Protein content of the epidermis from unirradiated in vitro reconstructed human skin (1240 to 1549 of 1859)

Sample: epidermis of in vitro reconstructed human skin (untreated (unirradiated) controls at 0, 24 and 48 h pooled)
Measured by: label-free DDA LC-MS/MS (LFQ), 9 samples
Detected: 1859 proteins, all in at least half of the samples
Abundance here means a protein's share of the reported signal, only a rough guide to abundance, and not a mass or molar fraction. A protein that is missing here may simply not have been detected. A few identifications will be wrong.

1240. SGPL1, Sphingosine-1-phosphate lyase 1 [5.4 ppm]
1241. DYNLRB1/DYNLRB2, Dynein light chain roadblock-type 1 [5.4 ppm]
1242. NDUFB4, NADH dehydrogenase [ubiquinone] 1 beta subcomplex subunit 4 [5.3 ppm]
1243. EIF3H, Eukaryotic translation initiation factor 3 subunit H [5.3 ppm]
1244. PRMT5, Protein arginine N-methyltransferase 5 [5.3 ppm, found in 8 of 9]
1245. PLBD1, Phospholipase B-like 1 [5.3 ppm, found in 8 of 9]
1246. GYS1, Glycogen [starch] synthase, muscle [5.3 ppm]
1247. PITPNB, Phosphatidylinositol transfer protein beta isoform [5.3 ppm, found in 7 of 9]
1248. COPS3, COP9 signalosome complex subunit 3 [5.3 ppm]
1249. NLRX1, NLR family member X1 [5.3 ppm]
1250. CIRBP, Cold-inducible RNA-binding protein [5.3 ppm, found in 7 of 9]
1251. GOT1, Aspartate aminotransferase, cytoplasmic [5.3 ppm]
1252. A0A1W2PNV4, Actin-related protein 2/3 complex subunit 1A [5.2 ppm]
1253. OPA1, Dynamin-like GTPase OPA1, mitochondrial [5.2 ppm]
1254. ALDOC, Fructose-bisphosphate aldolase C [5.2 ppm]
1255. IKBIP, Inhibitor of nuclear factor kappa-B kinase-interacting protein [5.2 ppm]
1256. CUL1, Cullin-1 [5.2 ppm]
1257. PPA2, Inorganic pyrophosphatase 2, mitochondrial [5.1 ppm]
1258. GAPVD1, GTPase-activating protein and VPS9 domain-containing protein 1 [5.1 ppm]
1259. TST, Thiosulfate sulfurtransferase [5.1 ppm]
1260. BROX, BRO1 domain-containing protein BROX [5.1 ppm]
1261. NBEAL2, Neurobeachin-like protein 2 [5.1 ppm]
1262. CRKL, Crk-like protein [5.1 ppm]
1263. RBM47, RNA-binding protein 47 [5.1 ppm]
1264. UFD1, Ubiquitin recognition factor in ER-associated degradation protein 1 [5 ppm]
1265. RBBP4/RBBP7, Histone-binding protein RBBP4 [5 ppm]
1266. SQSTM1, Sequestosome-1 [5 ppm]
1267. RNF213, E3 ubiquitin-protein ligase RNF213 [5 ppm, found in 7 of 9]
1268. PMVK, Phosphomevalonate kinase [5 ppm]
1269. PTPN12, Tyrosine-protein phosphatase non-receptor type 12 [5 ppm]
1270. GSTM3, Glutathione S-transferase Mu 3 [5 ppm]
1271. CTSA, Lysosomal protective protein [4.9 ppm]
1272. MAGT1, Dolichyl-diphosphooligosaccharide--protein glycosyltransferase subunit MAGT1 [4.9 ppm, found in 6 of 9]
1273. DNAJB11, DnaJ homolog subfamily B member 11 [4.9 ppm]
1274. RANGAP1, Ran GTPase-activating protein 1 [4.9 ppm, found in 8 of 9]
1275. LPP, Lipoma-preferred partner [4.9 ppm]
1276. PON2, Serum paraoxonase/arylesterase 2 [4.9 ppm]
1277. ENSA/ARPP19, Alpha-endosulfine [4.9 ppm, found in 8 of 9]
1278. CSK, Tyrosine-protein kinase CSK [4.8 ppm]
1279. RSL1D1, Ribosomal L1 domain-containing protein 1 [4.8 ppm, found in 8 of 9]
1280. MOGS, Mannosyl-oligosaccharide glucosidase [4.8 ppm]
1281. NDUFV2, NADH dehydrogenase [ubiquinone] flavoprotein 2, mitochondrial [4.8 ppm]
1282. STX12, Syntaxin-12 [4.8 ppm]
1283. SLC6A14, Sodium- and chloride-dependent neutral and basic amino acid transporter B(0+) [4.7 ppm, found in 8 of 9]
1284. HOOK3, Protein Hook homolog 3 [4.7 ppm]
1285. ANO10, Anoctamin-10 [4.7 ppm]
1286. RBM14, RNA-binding protein 14 [4.7 ppm, found in 8 of 9]
1287. MSLN, Mesothelin [4.7 ppm]
1288. S100A13, Protein S100-A13 [4.7 ppm, found in 7 of 9]
1289. AP1S1, AP-1 complex subunit sigma-1A [4.7 ppm]
1290. DAD1, Dolichyl-diphosphooligosaccharide--protein glycosyltransferase subunit DAD1 [4.7 ppm]
1291. PBDC1, Protein PBDC1 [4.7 ppm]
1292. PAFAH1B2, Platelet-activating factor acetylhydrolase IB subunit alpha2 [4.7 ppm]
1293. ERLIN1, Erlin-1 [4.6 ppm, found in 8 of 9]
1294. TPR, Nucleoprotein TPR [4.6 ppm]
1295. CRYBG2, Beta/gamma crystallin domain-containing protein 2 [4.6 ppm]
1296. KRT79, Keratin, type II cytoskeletal 79 [4.6 ppm, found in 8 of 9]
1297. EPS15L1, Epidermal growth factor receptor substrate 15-like 1 [4.6 ppm]
1298. U2AF1/U2AF1L4, Splicing factor U2AF 35 kDa subunit [4.6 ppm]
1299. TMPRSS11E, Transmembrane protease serine 11E [4.5 ppm, found in 7 of 9]
1300. RER1, Protein RER1 [4.5 ppm]
1301. TIAL1/TIA1, Nucleolysin TIAR [4.5 ppm]
1302. PSMD14, 26S proteasome non-ATPase regulatory subunit 14 [4.5 ppm, found in 8 of 9]
1303. INPP4B, Inositol polyphosphate 4-phosphatase type II [4.5 ppm]
1304. MCTS1, Malignant T-cell-amplified sequence 1 [4.5 ppm]
1305. SERPINB7, Serpin B7 [4.5 ppm]
1306. LMAN2, Vesicular integral-membrane protein VIP36 [4.5 ppm, found in 6 of 9]
1307. RBMS1/RBMS3, RNA-binding motif, single-stranded-interacting protein 1 [4.4 ppm]
1308. ACADM, Medium-chain specific acyl-CoA dehydrogenase, mitochondrial [4.4 ppm]
1309. PSME2, Proteasome activator complex subunit 2 [4.4 ppm]
1310. KHSRP, Far upstream element-binding protein 2 [4.4 ppm]
1311. FTH1, Ferritin heavy chain [4.4 ppm, found in 7 of 9]
1312. MAP2K2, Dual specificity mitogen-activated protein kinase kinase 2 [4.4 ppm]
1313. AP2M1, AP-2 complex subunit mu [4.4 ppm]
1314. MAVS, Mitochondrial antiviral-signaling protein [4.4 ppm]
1315. MANF, Mesencephalic astrocyte-derived neurotrophic factor [4.4 ppm]
1316. STX7, Syntaxin-7 [4.4 ppm]
1317. MTAP, S-methyl-5'-thioadenosine phosphorylase [4.3 ppm]
1318. CHMP1A, Charged multivesicular body protein 1a [4.3 ppm]
1319. DPP3, Dipeptidyl peptidase 3 [4.3 ppm]
1320. TPD52L1, Tumor protein D53 [4.3 ppm]
1321. SRP14, Signal recognition particle 14 kDa protein [4.3 ppm]
1322. ARHGEF1, Rho guanine nucleotide exchange factor 1 [4.3 ppm]
1323. LDLR, Low-density lipoprotein receptor [4.3 ppm]
1324. AGL, Glycogen debranching enzyme [4.2 ppm, found in 8 of 9]
1325. NPM3, Nucleoplasmin-3 [4.2 ppm]
1326. USP7, Ubiquitin carboxyl-terminal hydrolase 7 [4.2 ppm]
1327. RBX1, E3 ubiquitin-protein ligase RBX1 [4.2 ppm]
1328. KRTDAP, Keratinocyte differentiation-associated protein [4.2 ppm]
1329. SH3GLB1, Endophilin-B1 [4.2 ppm]
1330. CGN, Cingulin [4.2 ppm, found in 6 of 9]
1331. RASA1, Ras GTPase-activating protein 1 [4.2 ppm]
1332. WNK1, Serine/threonine-protein kinase WNK1 [4.1 ppm, found in 7 of 9]
1333. ACSS2, Acetyl-coenzyme A synthetase, cytoplasmic [4.1 ppm]
1334. RAB27B, Ras-related protein Rab-27B [4.1 ppm]
1335. TIMM44, Mitochondrial import inner membrane translocase subunit TIM44 [4.1 ppm]
1336. PACSIN3, Protein kinase C and casein kinase substrate in neurons protein 3 [4.1 ppm]
1337. DENR, Density-regulated protein [4.1 ppm, found in 7 of 9]
1338. TBCA, Tubulin-specific chaperone A [4 ppm]
1339. CC2D1A, Coiled-coil and C2 domain-containing protein 1A [4 ppm]
1340. ALYREF, THO complex subunit 4 [4 ppm]
1341. USP9X/USP9Y, Ubiquitin carboxyl-terminal hydrolase 9X [4 ppm]
1342. ATL2, Atlastin-2 [4 ppm]
1343. VSIG10L, V-set and immunoglobulin domain-containing protein 10-like [4 ppm, found in 5 of 9]
1344. NRDC, Nardilysin [4 ppm, found in 7 of 9]
1345. XPOT, Exportin-T [4 ppm, found in 8 of 9]
1346. SEPTIN10, Septin-10 [4 ppm]
1347. ITPA, Inosine triphosphate pyrophosphatase [4 ppm, found in 8 of 9]
1348. TPP2, Tripeptidyl-peptidase 2 [4 ppm, found in 7 of 9]
1349. ALDH18A1, Delta-1-pyrroline-5-carboxylate synthase [3.9 ppm]
1350. NDUFS8, NADH dehydrogenase [ubiquinone] iron-sulfur protein 8, mitochondrial [3.9 ppm]
1351. SF3B1, Splicing factor 3B subunit 1 [3.9 ppm]
1352. EEF1E1, Eukaryotic translation elongation factor 1 epsilon-1 [3.9 ppm]
1353. ANK3, Ankyrin-3 [3.9 ppm, found in 7 of 9]
1354. LCMT1, Leucine carboxyl methyltransferase 1 [3.9 ppm, found in 6 of 9]
1355. LNPEP, Leucyl-cystinyl aminopeptidase [3.9 ppm]
1356. MAP2, Microtubule-associated protein 2 [3.9 ppm]
1357. SEC11A, Signal peptidase complex catalytic subunit SEC11A [3.9 ppm, found in 8 of 9]
1358. CLPTM1, Putative lipid scramblase CLPTM1 [3.9 ppm, found in 8 of 9]
1359. SERPINB8, Serpin B8 [3.8 ppm]
1360. MTDH, Protein LYRIC [3.8 ppm]
1361. NXN, Nucleoredoxin [3.8 ppm]
1362. PDLIM7, PDZ and LIM domain protein 7 [3.8 ppm]
1363. PFKFB2, 6-phosphofructo-2-kinase/fructose-2,6-bisphosphatase 2 [3.8 ppm]
1364. NUP155, Nuclear pore complex protein Nup155 [3.8 ppm]
1365. EGFR, Epidermal growth factor receptor [3.8 ppm, found in 7 of 9]
1366. ESD, S-formylglutathione hydrolase [3.8 ppm]
1367. ATP6V1F, V-type proton ATPase subunit F [3.8 ppm]
1368. CRYZ, Quinone oxidoreductase [3.8 ppm]
1369. ARL1, ADP-ribosylation factor-like protein 1 [3.8 ppm, found in 6 of 9]
1370. CFB, Complement factor B [3.7 ppm, found in 7 of 9]
1371. DPM1, Dolichol-phosphate mannosyltransferase subunit 1 [3.7 ppm]
1372. NDUFS7, NADH dehydrogenase [ubiquinone] iron-sulfur protein 7, mitochondrial [3.7 ppm, found in 8 of 9]
1373. PHF5A, PHD finger-like domain-containing protein 5A [3.7 ppm, found in 8 of 9]
1374. OSBPL8, Oxysterol-binding protein-related protein 8 [3.7 ppm, found in 8 of 9]
1375. TRAP1, Heat shock protein 75 kDa, mitochondrial [3.7 ppm]
1376. CHP1, Calcineurin B homologous protein 1 [3.7 ppm]
1377. PSMD9, 26S proteasome non-ATPase regulatory subunit 9 [3.7 ppm]
1378. EML2, Echinoderm microtubule-associated protein-like 2 [3.7 ppm]
1379. PRSS8, Prostasin [3.7 ppm, found in 8 of 9]
1380. SF3A3, Splicing factor 3A subunit 3 [3.7 ppm]
1381. BLVRB, Flavin reductase (NADPH) [3.6 ppm]
1382. ALOX12B, Arachidonate 12-lipoxygenase, 12R-type [3.6 ppm, found in 6 of 9]
1383. AP2S1, AP-2 complex subunit sigma [3.6 ppm, found in 7 of 9]
1384. NDUFA5, NADH dehydrogenase [ubiquinone] 1 alpha subcomplex subunit 5 [3.6 ppm]
1385. NAA10/NAA11, N-alpha-acetyltransferase 10 [3.6 ppm]
1386. SQLE, Squalene monooxygenase [3.6 ppm]
1387. UBE2L3, Ubiquitin-conjugating enzyme E2 L3 [3.6 ppm]
1388. RBM39, RNA-binding protein 39 [3.6 ppm]
1389. TM9SF4, Transmembrane 9 superfamily member 4 [3.5 ppm]
1390. STAM, Signal transducing adapter molecule 1 [3.5 ppm]
1391. ADRM1, Proteasomal ubiquitin receptor ADRM1 [3.5 ppm]
1392. PDXK, Pyridoxal kinase [3.5 ppm]
1393. PGM1, Phosphoglucomutase-1 [3.5 ppm]
1394. RCC1, Regulator of chromosome condensation [3.5 ppm]
1395. COL6A2, Collagen alpha-2(VI) chain [3.5 ppm, found in 7 of 9]
1396. COL6A1, Collagen alpha-1(VI) chain [3.5 ppm, found in 8 of 9]
1397. SPTLC1, Serine palmitoyltransferase 1 [3.5 ppm, found in 8 of 9]
1398. TCAF2, TRPM8 channel-associated factor 2 [3.5 ppm, found in 8 of 9]
1399. MGLL, Monoglyceride lipase [3.5 ppm, found in 8 of 9]
1400. PDLIM4, PDZ and LIM domain protein 4 [3.4 ppm]
1401. CHMP5, Charged multivesicular body protein 5 [3.4 ppm]
1402. TOM1L2, TOM1-like protein 2 [3.4 ppm]
1403. RO60, RNA-binding protein RO60 [3.4 ppm]
1404. AK3, GTP:AMP phosphotransferase AK3, mitochondrial [3.4 ppm]
1405. RALY, RNA-binding protein Raly [3.4 ppm]
1406. STAU1, Double-stranded RNA-binding protein Staufen homolog 1 [3.4 ppm]
1407. SMAD9/SMAD3/SMAD2/…, Mothers against decapentaplegic homolog 9 [3.4 ppm]
1408. RTRAF, RNA transcription, translation and transport factor protein [3.4 ppm]
1409. MPZL2, Myelin protein zero-like protein 2 [3.4 ppm, found in 8 of 9]
1410. TIGAR, Fructose-2,6-bisphosphatase TIGAR [3.4 ppm]
1411. NUDC, Nuclear migration protein nudC [3.4 ppm, found in 8 of 9]
1412. NCSTN, Nicastrin [3.4 ppm]
1413. CAB39, Calcium-binding protein 39 [3.4 ppm]
1414. SNX2, Sorting nexin-2 [3.3 ppm, found in 8 of 9]
1415. KLK5, Kallikrein-5 [3.3 ppm, found in 5 of 9]
1416. OAT, Ornithine aminotransferase, mitochondrial [3.3 ppm]
1417. SORD, Sorbitol dehydrogenase [3.2 ppm]
1418. CISD1, CDGSH iron-sulfur domain-containing protein 1 [3.2 ppm]
1419. LRRC47, Leucine-rich repeat-containing protein 47 [3.2 ppm]
1420. CYB5R2, NADH-cytochrome b5 reductase 2 [3.2 ppm]
1421. MVK, Mevalonate kinase [3.2 ppm]
1422. ESRP1, Epithelial splicing regulatory protein 1 [3.2 ppm]
1423. KLC3, Kinesin light chain 3 [3.2 ppm]
1424. EIF2A, Eukaryotic translation initiation factor 2A [3.2 ppm]
1425. IDI1, Isopentenyl-diphosphate Delta-isomerase 1 [3.2 ppm, found in 8 of 9]
1426. SAMM50, Sorting and assembly machinery component 50 homolog [3.2 ppm]
1427. ZPR1, Zinc finger protein ZPR1 [3.1 ppm, found in 7 of 9]
1428. NUCB2, Nucleobindin-2 [3.1 ppm]
1429. KDSR, 3-ketodihydrosphingosine reductase [3.1 ppm]
1430. MAP2K4, Dual specificity mitogen-activated protein kinase kinase 4 [3.1 ppm, found in 7 of 9]
1431. GPX1, Glutathione peroxidase 1 [3.1 ppm]
1432. DERL1, Derlin-1 [3.1 ppm]
1433. COX6B1, Cytochrome c oxidase subunit 6B1 [3.1 ppm]
1434. RRAGD/RRAGC, Ras-related GTP-binding protein D [3.1 ppm]
1435. DNAJA1, DnaJ homolog subfamily A member 1 [3.1 ppm, found in 7 of 9]
1436. TPP1, Tripeptidyl-peptidase 1 [3.1 ppm]
1437. EMC1, ER membrane protein complex subunit 1 [3.1 ppm]
1438. UBE2V2, Ubiquitin-conjugating enzyme E2 variant 2 [3.1 ppm, found in 8 of 9]
1439. COLGALT1, Procollagen galactosyltransferase 1 [3 ppm]
1440. GRHPR, Glyoxylate reductase/hydroxypyruvate reductase [3 ppm]
1441. SF1, Splicing factor 1 [3 ppm]
1442. KLK11, Kallikrein-11 [3 ppm, found in 6 of 9]
1443. SNRNP70, U1 small nuclear ribonucleoprotein 70 kDa [3 ppm, found in 6 of 9]
1444. AGPS, Alkyldihydroxyacetonephosphate synthase, peroxisomal [3 ppm, found in 8 of 9]
1445. PABPC4, Polyadenylate-binding protein 4 [3 ppm, found in 7 of 9]
1446. AGK, Acylglycerol kinase, mitochondrial [3 ppm, found in 8 of 9]
1447. TNFAIP2, Tumor necrosis factor alpha-induced protein 2 [3 ppm]
1448. GSDMC, Gasdermin-C [3 ppm]
1449. FAM120A, Constitutive coactivator of PPAR-gamma-like protein 1 [3 ppm, found in 8 of 9]
1450. SLC44A2, Choline transporter-like protein 2 [3 ppm, found in 8 of 9]
1451. MINK1, Misshapen-like kinase 1 [3 ppm]
1452. NOP2, 28S rRNA (cytosine(4447)-C(5))-methyltransferase [3 ppm]
1453. SRP19, Signal recognition particle 19 kDa protein [2.9 ppm]
1454. GNAI1, Guanine nucleotide-binding protein G(i) subunit alpha-1 [2.9 ppm, found in 8 of 9]
1455. SRP54, Signal recognition particle subunit SRP54 [2.9 ppm, found in 8 of 9]
1456. RTCA, RNA 3'-terminal phosphate cyclase [2.9 ppm]
1457. PLD2, Phospholipase D2 [2.9 ppm, found in 8 of 9]
1458. AK2, Adenylate kinase 2, mitochondrial [2.9 ppm, found in 8 of 9]
1459. DST, Dystonin [2.9 ppm]
1460. SUCLG2, Succinate--CoA ligase [GDP-forming] subunit beta, mitochondrial [2.9 ppm, found in 8 of 9]
1461. ALDH4A1, Delta-1-pyrroline-5-carboxylate dehydrogenase, mitochondrial [2.9 ppm]
1462. EML4, Echinoderm microtubule-associated protein-like 4 [2.9 ppm]
1463. PRNP, Major prion protein [2.9 ppm]
1464. ATG5, Autophagy protein 5 [2.9 ppm, found in 7 of 9]
1465. NNT, NAD(P) transhydrogenase, mitochondrial [2.9 ppm]
1466. UGDH, UDP-glucose 6-dehydrogenase [2.9 ppm, found in 7 of 9]
1467. CNOT1, CCR4-NOT transcription complex subunit 1 [2.9 ppm]
1468. NAA15, N-alpha-acetyltransferase 15, NatA auxiliary subunit [2.8 ppm, found in 7 of 9]
1469. AKR1C2, Aldo-keto reductase family 1 member C2 [2.8 ppm, found in 7 of 9]
1470. SLC16A3, Monocarboxylate transporter 4 [2.8 ppm]
1471. NDUFB6, NADH dehydrogenase [ubiquinone] 1 beta subcomplex subunit 6 [2.8 ppm, found in 8 of 9]
1472. TRA2A, Transformer-2 protein homolog alpha [2.8 ppm]
1473. PLXNB2, Plexin-B2 [2.8 ppm]
1474. GHITM, Growth hormone-inducible transmembrane protein [2.8 ppm, found in 7 of 9]
1475. PRKCD, Protein kinase C delta type [2.8 ppm, found in 8 of 9]
1476. RAB9A, Ras-related protein Rab-9A [2.8 ppm]
1477. GM2A, Ganglioside GM2 activator [2.8 ppm]
1478. RRAS, Ras-related protein R-Ras [2.8 ppm]
1479. ERAP1, Endoplasmic reticulum aminopeptidase 1 [2.8 ppm]
1480. GET4, Golgi to ER traffic protein 4 homolog [2.7 ppm, found in 7 of 9]
1481. VPS18, Vacuolar protein sorting-associated protein 18 homolog [2.7 ppm]
1482. COPS4, COP9 signalosome complex subunit 4 [2.7 ppm]
1483. SPTLC2, Serine palmitoyltransferase 2 [2.7 ppm, found in 7 of 9]
1484. GAK, Cyclin-G-associated kinase [2.7 ppm]
1485. NAXE, NAD(P)H-hydrate epimerase [2.7 ppm]
1486. AIFM1, Apoptosis-inducing factor 1, mitochondrial [2.7 ppm, found in 7 of 9]
1487. PTPA, Serine/threonine-protein phosphatase 2A activator [2.7 ppm]
1488. RIC8A, Chaperone Ric-8A [2.7 ppm, found in 8 of 9]
1489. CEACAM6, Cell adhesion molecule CEACAM6 [2.7 ppm, found in 8 of 9]
1490. GALE, UDP-glucose 4-epimerase [2.7 ppm]
1491. KPNA1, Importin subunit alpha-5 [2.7 ppm]
1492. AKR7A2, Aflatoxin B1 aldehyde reductase member 2 [2.7 ppm, found in 8 of 9]
1493. ABCA12, Glucosylceramide transporter ABCA12 [2.7 ppm]
1494. GNAQ, Guanine nucleotide-binding protein G(q) subunit alpha [2.7 ppm]
1495. PRMT1, Protein arginine N-methyltransferase 1 [2.7 ppm]
1496. PACSIN2, Protein kinase C and casein kinase substrate in neurons protein 2 [2.7 ppm, found in 5 of 9]
1497. FAF2, FAS-associated factor 2 [2.7 ppm]
1498. OSBP, Oxysterol-binding protein 1 [2.6 ppm]
1499. ACAD9, Complex I assembly factor ACAD9, mitochondrial [2.6 ppm]
1500. TJP1, Tight junction protein 1 [2.6 ppm]
1501. M6PR, Cation-dependent mannose-6-phosphate receptor [2.6 ppm, found in 7 of 9]
1502. VBP1, Prefoldin subunit 3 [2.6 ppm]
1503. WASHC5, WASH complex subunit 5 [2.6 ppm, found in 8 of 9]
1504. MAPRE1, Microtubule-associated protein RP/EB family member 1 [2.6 ppm, found in 8 of 9]
1505. CRK, Adapter molecule crk [2.6 ppm]
1506. DYNLL2, Dynein light chain 2, cytoplasmic [2.6 ppm, found in 8 of 9]
1507. CD2AP, CD2-associated protein [2.6 ppm, found in 8 of 9]
1508. FNTA, Protein farnesyltransferase/geranylgeranyltransferase type-1 subunit alpha [2.6 ppm]
1509. CPOX, Oxygen-dependent coproporphyrinogen-III oxidase, mitochondrial [2.5 ppm]
1510. HEXB, Beta-hexosaminidase subunit beta [2.5 ppm]
1511. PCNT, Pericentrin [2.5 ppm, found in 8 of 9]
1512. SNX6, Sorting nexin-6 [2.5 ppm]
1513. HADH, Hydroxyacyl-coenzyme A dehydrogenase, mitochondrial [2.5 ppm]
1514. RAB13, Ras-related protein Rab-13 [2.5 ppm, found in 8 of 9]
1515. NANS, N-acetylneuraminate-9-phosphate synthase [2.5 ppm, found in 6 of 9]
1516. PAK2/PAK1, Serine/threonine-protein kinase PAK 2 [2.5 ppm, found in 8 of 9]
1517. RDX, Radixin [2.4 ppm]
1518. TACC1, Transforming acidic coiled-coil-containing protein 1 [2.4 ppm]
1519. RETSAT, All-trans-retinol 13,14-reductase [2.4 ppm]
1520. EMC4, ER membrane protein complex subunit 4 [2.4 ppm, found in 8 of 9]
1521. ARG1, Arginase-1 [2.4 ppm, found in 5 of 9]
1522. CYP51A1, Lanosterol 14-alpha demethylase [2.4 ppm, found in 8 of 9]
1523. KIF13B, Kinesin-like protein KIF13B [2.4 ppm]
1524. PLAT, Tissue-type plasminogen activator [2.4 ppm, found in 8 of 9]
1525. KPNA4, Importin subunit alpha-3 [2.4 ppm, found in 5 of 9]
1526. ACOT9, Acyl-coenzyme A thioesterase 9, mitochondrial [2.4 ppm]
1527. SRPRB, Signal recognition particle receptor subunit beta [2.3 ppm, found in 8 of 9]
1528. PCMT1, Protein-L-isoaspartate(D-aspartate) O-methyltransferase [2.3 ppm]
1529. CYRIB, CYFIP-related Rac1 interactor B [2.3 ppm]
1530. GRB2, Growth factor receptor-bound protein 2 [2.3 ppm]
1531. PABPN1/BCL2L2, Polyadenylate-binding protein 2 [2.3 ppm]
1532. STX16, Syntaxin-16 [2.3 ppm, found in 8 of 9]
1533. JPT1, Jupiter microtubule associated homolog 1 [2.3 ppm]
1534. DUSP3, Dual specificity protein phosphatase 3 [2.3 ppm, found in 8 of 9]
1535. PALLD, Palladin [2.3 ppm]
1536. SCYL2, SCY1-like protein 2 [2.3 ppm]
1537. NHP2, H/ACA ribonucleoprotein complex subunit 2 [2.3 ppm, found in 8 of 9]
1538. FAM83G, Protein FAM83G [2.3 ppm, found in 7 of 9]
1539. FAM114A1, Protein NOXP20 [2.3 ppm]
1540. EHD3, EH domain-containing protein 3 [2.3 ppm, found in 8 of 9]
1541. RANBP2, E3 SUMO-protein ligase RanBP2 [2.3 ppm, found in 8 of 9]
1542. TMPRSS11D, Transmembrane protease serine 11D [2.3 ppm]
1543. MAPK3, Mitogen-activated protein kinase 3 [2.3 ppm, found in 6 of 9]
1544. PLA2G4B, Cytosolic phospholipase A2 beta [2.3 ppm]
1545. MAP2K3, Dual specificity mitogen-activated protein kinase kinase 3 [2.2 ppm]
1546. CALB2/CALB1, Calretinin [2.2 ppm]
1547. AFG3L2, Mitochondrial inner membrane m-AAA protease component AFG3L2 [2.2 ppm]
1548. ACAA2, 3-ketoacyl-CoA thiolase, mitochondrial [2.2 ppm]
1549. ECI1, Enoyl-CoA delta isomerase 1, mitochondrial [2.2 ppm, found in 8 of 9]